Title: Chlorocebus sabaeus NUDT16L1 – Nudix hydrolase 16 like 1 [A0A0D9R9I3]

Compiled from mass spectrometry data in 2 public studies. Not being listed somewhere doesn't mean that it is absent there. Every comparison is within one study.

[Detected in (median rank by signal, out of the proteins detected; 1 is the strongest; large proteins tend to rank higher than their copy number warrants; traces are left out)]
  Vero E6 cells — no. 2800 of 6100 (1 study)
  Vero E6 cells (Chlorocebus sabaeus with Severe acute respiratory syndrome coronavirus 2) — no. 2900 of 6100 (1 study)
  COS-7 cells — no. 3500 of 7900 (1 study)